**LRRFIP2 – Leucine-rich repeat flightless-interacting protein 2, Homo sapiens (entries 1 to 221 of 665)**

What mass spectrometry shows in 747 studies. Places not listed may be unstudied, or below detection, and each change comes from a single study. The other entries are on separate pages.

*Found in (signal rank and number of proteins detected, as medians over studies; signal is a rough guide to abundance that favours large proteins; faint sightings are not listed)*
- decidua	#100 of 1900 (1 study)
- anterior lens capsule	#220 of 5500 (1 study)
- fibroblastic foci	#370 of 2700 (1 study)
- platelets	#470 of 3100 (7 studies, 390 to 1100)
- buccal epithelial cells	#190 of 440 (1 study)
- LP-1 cells	#940 of 8100 (1 study)
- blood platelets	#530 of 2600 (4 studies, 270 to 1300)
- OPM-2 cells	#970 of 8100 (1 study)
- HCA2 fibroblasts	#510 of 2000 (1 study)
- chorionic villus	#310 of 680 (1 study)
- peripheral blood mononuclear cells	#940 of 6300 (3 studies, 860 to 1500)
- HFFF2 cells	#1100 of 6700 (1 study)
- EBC-1 cells	#1200 of 7100 (1 study)
- lymphoma cell lines	#1400 of 9100 (1 study)
- HFFF-TERT fibroblasts	#1200 of 6900 (2 studies, 1000 to 1400)
- HFFF-TERT fibroblasts (Homo sapiens with Vaccinia virus)	#1200 of 6900 (2 studies, 1000 to 1400)
- mesenchymal stem cells	#1200 of 6900 (2 studies, 970 to 1500)
- hCMEC/D3 cells	#1100 of 5500 (2 studies, 410 to 1900)
- luminal progenitor cells	#1200 of 5800 (1 study)
- Hs 578T cells	#1200 of 5600 (2 studies, 1100 to 1400)
- foreskin fibroblasts	#1200 of 5100 (2 studies, 580 to 1800)
- blood serum	#620 of 1300 (1 study)
- BLM cells	#1500 of 7700 (1 study)
- NCI-H1975 cells	#1600 of 7900 (1 study)
- fibroblasts (Homo sapiens with Murine respirovirus)	#1500 of 7300 (1 study)
- LN-229 cells	#590 of 1100 (1 study)
- BJ-5ta cells	#1500 of 6400 (1 study)
- HCT-15 cells	#1500 of 5900 (2 studies, 930 to 2000)
- skull	#1200 of 4200 (2 studies, 1000 to 1500)
- MO3.13 cells	#850 of 2000 (1 study)
- osteoblasts	#1600 of 7100 (1 study)
- iPSC-derived retinal pigment epithelium	#1700 of 7600 (1 study)
- spleen	#1100 of 3200 (1 study)
- bronchial epithelial cells (Homo sapiens with Severe acute respiratory syndrome coronavirus 2)	#1500 of 5400 (1 study)
- SET-2 cells	#1600 of 5900 (1 study)
- esophagus	#1200 of 3400 (3 studies, 820 to 3400)
- K029A cells	#1700 of 6600 (1 study)
- BT-20 cells	#1900 of 8100 (1 study)
- RS4;11 cells	#1600 of 5800 (1 study)
- DKFZ-BT66 cells	#1600 of 5700 (1 study)
- coronary artery endothelial cells	#1400 of 4700 (3 studies, 1300 to 2700)
- bronchial epithelial cells (Homo sapiens with Severe acute respiratory syndrome-related coronavirus)	#1600 of 5400 (1 study)
- EA.hy926 cells	#1900 of 7900 (2 studies, 1800 to 2000)
- pancreatic stellate cells	#690 of 1000 (1 study)
- urothelial cells (Homo sapiens with BK polyomavirus)	#1900 of 7500 (1 study)
- dermal fibroblasts	#1600 of 5700 (9 studies, middle half 1400 to 1900)
- intestine	#1000 of 2200 (1 study)
- urothelial cells	#1900 of 7500 (1 study)
- renal proximal tubular epithelial cells	#1900 of 7500 (1 study)
- OCI cells	#1200 of 2900 (1 study)
- low-grade serous ovarian carcinoma cell lines	#1600 of 5500 (1 study)
- HFFF-TERT fibroblasts (Homo sapiens with Human betaherpesvirus 5)	#1800 of 7000 (2 studies, 1700 to 2000)
- SK-MEL-147 cells	#2000 of 8000 (1 study)
- left ventricle myocardium	#1200 of 2800 (1 study)
- HFF-1 cells	#1600 of 5400 (3 studies, 1600 to 1900)
- SeAx cells	#1300 of 3500 (1 study)
- vertebra	#1700 of 5700 (1 study)
- renal proximal tubular epithelial cells (Homo sapiens with BK polyomavirus)	#1900 of 7500 (1 study)
- MEL202 R625G-DEG cells	#2000 of 7900 (1 study)
- kidney tubular epithelial cells	#2200 of 9200 (1 study)
- SD-1 cells	#1700 of 5700 (1 study)
- bone marrow mesenchymal stem cells	#1700 of 5500 (2 studies, 1400 to 2000)
- glioma stem cells	#2100 of 8500 (2 studies, 1900 to 2300)
- bronchial epithelial cells	#1700 of 5500 (1 study)
- HBEC3-KT cells	#1600 of 4600 (1 study)
- hepatic stellate cells	#1800 of 6400 (1 study)
- dental pulp stem cells	#1500 of 4400 (1 study)
- iPSC-derived astrocytes (Homo sapiens with JC polyomavirus)	#2000 of 7600 (1 study)
- Panc-1 cells	#1900 of 6600 (5 studies, 1400 to 3900)
- 1BR3-hTERT cells	#2000 of 7400 (1 study)
- gingival crevicular fluid (Homo sapiens with microbial community)	#1200 of 2500 (1 study)
- BT-549 cells	#2000 of 7000 (3 studies, 1900 to 2900)
- T24 cells	#1800 of 6100 (2 studies, 1500 to 2200)
- LNCaP AI cells	#2000 of 6700 (1 study)
- colon goblet cells	#2000 of 6800 (1 study)
- mammary epithelial and breast cancer cell lines	#1600 of 4300 (1 study)
- HFFF2 cells (Homo sapiens with Human betaherpesvirus 5)	#2000 of 6800 (1 study)
- tumor	#1900 of 6200 (1 study)
- KG-1a cells	#1900 of 6000 (1 study)
- synovial fibroblasts	#1600 of 4100 (2 studies, 860 to 2200)
- fibroblasts	#2000 of 6800 (5 studies, 1500 to 2800)
- liver sinusoidal endothelial cells	#2000 of 6800 (1 study)
- UPMM2 cells	#1300 of 3000 (1 study)
- ARPE-19 cells	#2000 of 6600 (2 studies, 1700 to 2300)
- meibomian gland carcinoma cells	#1500 of 3800 (1 study)
- aortic smooth muscle cells	#1800 of 5300 (1 study)
- HFF-1 cells (Homo sapiens with Human betaherpesvirus 5)	#1800 of 5100 (1 study)
- MRC-5 cells	#1700 of 4700 (2 studies, 880 to 2600)
- WM239A cells	#2200 of 7200 (1 study)
- cultured adipocytes	#2000 of 6000 (1 study)
- hTERT RPE-1 cells	#2200 of 7100 (3 studies, 2100 to 2200)
- myoblasts (Homo sapiens with Zika virus)	#1500 of 3300 (1 study)
- NB1 cells	#2400 of 8300 (2 studies, 1800 to 2900)
- brain microvascular endothelial cells	#1800 of 4900 (5 studies, 1600 to 2100)
- SK-N-SH cells (Homo sapiens with West Nile virus)	#1500 of 3200 (1 study)
- T cells	#1900 of 5300 (2 studies, 1100 to 2700)
- bone marrow plasma cells	#2000 of 5900 (1 study)
- limbal epithelial stem cells	#1700 of 4100 (1 study)
- myocardium	#1400 of 2800 (1 study)
- TIG-3 cells	#2200 of 6700 (1 study)
- dermal lymphatic endothelial cells	#1800 of 4600 (1 study)
- interventricular septum	#2000 of 5400 (1 study)
- keratinocytes	#1700 of 4000 (3 studies, 1200 to 2400)
- A549 cells (Homo sapiens with Severe acute respiratory syndrome coronavirus 2)	#2100 of 6000 (2 studies, 1900 to 2300)
- A375R cells	#2000 of 5600 (1 study)
- myoblasts	#1600 of 3400 (1 study)
- CD34+ hematopoietic stem/progenitor cells	#2200 of 7000 (1 study)
- right atrium	#2000 of 5200 (2 studies, 1300 to 2600)
- cholangiocytes	#2300 of 7500 (1 study)
- A549-hACE2 cells (Homo sapiens with Severe acute respiratory syndrome coronavirus 2)	#2200 of 6700 (1 study)
- AC16 cells	#2200 of 6500 (2 studies, 1700 to 2600)
- OMM2.5 cells	#1600 of 3400 (1 study)
- LPS141 cells	#2200 of 6600 (1 study)
- fibroblasts (Homo sapiens with human cytomegalovirus)	#2200 of 6600 (1 study)
- A549 cells (Homo sapiens with Simian adenovirus Y25 with Severe acute respiratory syndrome coronavirus 2)	#2200 of 6400 (1 study)
- SK-N-SH cells (Homo sapiens with Japanese encephalitis virus)	#1600 of 3200 (1 study)
- MDA-MB-436 cells	#1100 of 1600 (1 study)
- valve interstitial cells	#2400 of 7600 (1 study)
- mammary xenograft tumor (Homo sapiens with Mus musculus)	#2500 of 8100 (1 study)
- A549-hACE2 cells	#2300 of 6700 (1 study)
- MNT-1 cells	#2100 of 5800 (2 studies, 1900 to 2400)
- testis	#2100 of 5700 (1 study)
- HUVEC	#2400 of 7500 (4 studies, 1500 to 3600)
- pelvis	#2100 of 5400 (1 study)
- HFFF-TERT fibroblasts (Homo sapiens with human cytomegalovirus)	#2200 of 5800 (1 study)
- neutrophils	#1600 of 3100 (4 studies, 810 to 2000)
- RC-K8 cells	#2500 of 7800 (1 study)
- pericytes (Homo sapiens with Severe acute respiratory syndrome coronavirus 2)	#2300 of 6500 (1 study)
- MCF10A cells	#2400 of 7300 (4 studies, 1900 to 3600)
- RCC4 cells	#2300 of 6300 (1 study)
- glioblastoma cells	#2700 of 8700 (2 studies, 2600 to 2700)
- heart left ventricle	#1900 of 4300 (4 studies, 1200 to 2800)
- A549 cells	#2400 of 7100 (20 studies, middle half 2200 to 2900)
- NALM-6 cells	#2600 of 8100 (1 study)
- fibroblasts (Homo sapiens with Human betaherpesvirus 5)	#2400 of 6900 (1 study)
- SK-MEL-28 cells	#3000 of 11000 (1 study)
- OKF6/TERT1 cells	#1900 of 4100 (1 study)
- A549 cells (Homo sapiens with Human adenovirus C serotype 5)	#2200 of 5600 (1 study)
- KG-1 cells	#2200 of 6000 (1 study)
- osteosarcoma cells	#2400 of 7100 (1 study)
- CHME3 cells	#1800 of 3800 (1 study)
- left atrial appendage	#1400 of 2200 (1 study)
- Huh7 cells (Homo sapiens with SARS coronavirus)	#2300 of 6500 (1 study)
- metastatic pancreatic ductal adenocarcinoma tumor	#2400 of 7000 (1 study)
- stratum corneum	#1700 of 3500 (1 study)
- endothelial cells	#1900 of 4300 (1 study)
- HFF-1 cells (Homo sapiens with Monkeypox virus)	#1600 of 3000 (1 study)
- Purkinje cells	#1700 of 3400 (1 study)
- urine	#1400 of 2300 (1 study)
- pericytes (Homo sapiens with Human immunodeficiency virus 1 with Severe acute respiratory syndrome coronavirus 2)	#2400 of 6500 (1 study)
- intestinal epithelial cell monolayers	#2200 of 5500 (1 study)
- cancer cell lines	#2400 of 6600 (1 study)
- H460 cells	#2400 of 6500 (1 study)
- HUVEC-CS cells	#2300 of 5900 (1 study)
- left ventricle	#2100 of 5000 (5 studies, 1500 to 3200)
- skin fibroblasts	#1900 of 4100 (7 studies, 800 to 3500)
- hepatocytes	#2100 of 5100 (3 studies, 2000 to 2300)
- DAOY cells	#2500 of 7000 (1 study)
- thoracic aorta	#2500 of 6800 (1 study)
- blood neutrophils	#1900 of 4000 (7 studies, 1600 to 2400)
- ovarian clear cell carcinoma cells	#2400 of 6100 (1 study)
- colorectal tumor	#2500 of 7000 (2 studies, 1400 to 3700)
- PANC-1 and stellate cell co-culture	#1400 of 2200 (1 study)
- SW1990 cells	#2500 of 7000 (1 study)
- podocytes	#1600 of 2900 (1 study)
- Caco-2 cells (Homo sapiens with Severe acute respiratory syndrome coronavirus 2)	#2200 of 5200 (3 studies, 2200 to 4200)
- ileum	#1800 of 3500 (1 study)
- VCaP cells	#2600 of 7100 (1 study)
- giant cell tumor of bone cells	#2600 of 7000 (1 study)
- BeWo b30 cells	#1900 of 4000 (1 study)
- U251 cells	#2300 of 5400 (3 studies, 1900 to 2700)
- ME-1 cells	#2300 of 5800 (1 study)
- lung tumor	#2600 of 6800 (2 studies, 2500 to 2600)
- mesangial cells	#2600 of 6800 (1 study)
- neural stem cells	#2800 of 8400 (2 studies, 2100 to 3500)
- LM3 cells	#2300 of 5300 (1 study)
- colon cancer cells	#2400 of 6100 (1 study)
- skin	#2000 of 4100 (4 studies, 1500 to 2700)
- MelJuSo cells	#2600 of 6700 (1 study)
- pancreatic neuroendocrine neoplasm	#2600 of 7000 (1 study)
- U-87 MG cells	#2800 of 7900 (2 studies, 2400 to 3200)
- liver spheroids	#2400 of 5900 (1 study)
- BT-474 cells	#2500 of 6100 (3 studies, 1800 to 3700)
- UPMM3 cells	#1800 of 3200 (1 study)
- bone marrow mesenchymal stromal cells	#2200 of 4800 (2 studies)
- A431 cells	#2800 of 8000 (2 studies, 2400 to 3300)
- coronary artery smooth muscle cells	#1900 of 3600 (2 studies, 1800 to 2000)
- cartilage chondrocytes	#1800 of 3100 (1 study)
- kidney endothelial cells	#2900 of 8500 (1 study)
- HEL92.1.7 cells	#2400 of 5800 (1 study)
- QBI-293 cells	#2700 of 7000 (1 study)
- Ishikawa cells	#2600 of 6800 (1 study)
- MCF7 and T47D cells	#2800 of 7400 (1 study)
- LX-2 cells	#2700 of 7300 (2 studies, 2700 to 2800)
- GSC456 glioblastoma stem cells	#2700 of 7000 (1 study)
- SEM cells	#2900 of 8100 (1 study)
- Flp-In T-REx 293 cells	#2900 of 8300 (1 study)
- SK-N-SH cells	#1800 of 3300 (1 study)
- monocytes	#1900 of 3400 (2 studies, 1600 to 2100)
- N/TERT-1 keratinocytes	#2700 of 6900 (1 study)
- OVCAR-3 cells	#2800 of 7300 (3 studies, 1000 to 3000)
- K562 cells	#2700 of 6900 (16 studies, middle half 2100 to 3300)
- exocrine pancreas	#2500 of 5800 (2 studies, 2400 to 2500)
- BT40 cells	#2200 of 4600 (1 study)
- kidney	#2100 of 4200 (2 studies, 1200 to 3100)
- colon	#2300 of 4800 (3 studies, 1500 to 3900)
- MD55A3 cells	#2900 of 7700 (1 study)
- LS180 cells	#3400 of 11000 (1 study)
- dermal microvascular endothelial cells	#2700 of 6700 (2 studies, 1800 to 3600)
- skin organoid epidermis	#2800 of 7100 (1 study)
- HaCaT cells	#3000 of 8400 (3 studies, 2900 to 3100)
- pancreatic islets	#2300 of 4700 (3 studies, 1900 to 2500)
- BxPC-3 cells	#1900 of 3400 (2 studies)
- MM6 cells	#2600 of 5900 (1 study)
- cancer-associated fibroblasts	#2700 of 6700 (2 studies, 1300 to 4200)
- pancreatic cancer cells	#2700 of 6300 (3 studies, 2500 to 3600)
- DKFZ-BT40 cells	#2500 of 5600 (1 study)
- umbilical vein endothelial cells	#2500 of 5600 (4 studies, 1300 to 3400)
- OVCAR-8 cells	#2700 of 6300 (2 studies, 2500 to 2800)
- KGN cells	#2200 of 4100 (3 studies, 1900 to 2500)
- H1975 cells	#1800 of 3000 (1 study)